Title: DEFB129 (Beta-defensin 129), Homo sapiens

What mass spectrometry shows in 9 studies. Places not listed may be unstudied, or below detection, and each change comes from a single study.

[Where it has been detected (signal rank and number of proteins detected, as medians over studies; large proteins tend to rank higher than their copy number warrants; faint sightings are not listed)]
  seminal plasma | #140 of 780 (1 study)
  semen | #250 of 1300 (2 studies, 190 to 320)
  sperm | #910 of 4000 (7 studies, 530 to 1300)

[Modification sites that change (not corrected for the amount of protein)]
  K47 acetylation (Q9H1M3): KANSL2 knockout vs wild type, in human JJN3 multiple myeloma cells: 1.5× lower (n=4)